PA 36:1

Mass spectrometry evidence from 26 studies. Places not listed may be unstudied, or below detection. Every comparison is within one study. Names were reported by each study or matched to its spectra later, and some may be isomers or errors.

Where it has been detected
sciatic nerve (Mus musculus) | 3 studies
blood plasma (Mus musculus) | 3 studies
liver (Mus musculus) | 3 studies
blood plasma (Homo sapiens) | 2 studies
kidney (Mus musculus) | 2 studies
Huh-7 Lok cells (Homo sapiens) | 1 study
blood serum (Homo sapiens) | 1 study
liver (Homo sapiens) | 1 study
brain organoids (Homo sapiens) | 1 study
adipose stem cells (Homo sapiens) | 1 study
HT-1080 cells (Homo sapiens) | 1 study
retina (Mus musculus) | 1 study
dorsal root ganglion (Mus musculus) | 1 study
cerebral cortex (Mus musculus) | 1 study
skeletal muscle (Mus musculus) | 1 study
RAW264.7 cells (Mus musculus) | 1 study
entorhinal cortex (Mus musculus) | 1 study
primary visual cortex (Mus musculus) | 1 study
cortical neurons (Mus musculus) | 1 study
activated B cells (Mus musculus) | 1 study
CH12 cells (Mus musculus) | 1 study
Neuro2A cells (Mus musculus) | 1 study
heart ventricle (Mus musculus) | 1 study
distal colon (Rattus norvegicus) | 1 study
colon (Rattus norvegicus) | 1 study
intestinal neoplasm (Rattus norvegicus) | 1 study

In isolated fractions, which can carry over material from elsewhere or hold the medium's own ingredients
RAW264.7 cells, dense microsomes (Mus musculus) | 1 study
RAW264.7 cells, mitochondria (Mus musculus) | 1 study
RAW264.7 cells, nucleus (Mus musculus) | 1 study
RAW264.7 cells, plasma membrane (Mus musculus) | 1 study
kidney cortex, mitochondria (Rattus norvegicus) | 1 study

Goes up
cerebral cortex of male C57BL/6J mice; aged (112 weeks) vs young (8 weeks): 1.9× (n=5)

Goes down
blood plasma of 26-week-old female mice; alkylglycerol diet vs standard chow, in non-transgenic mice: 1.8× (n=11)
blood plasma of 26-week-old male mice; alkylglycerol diet vs standard chow, in dilated cardiomyopathy: 2.1× (n=8)
sciatic nerve of mice; db/db diabetic vs db/m control: 2.3× (n=10)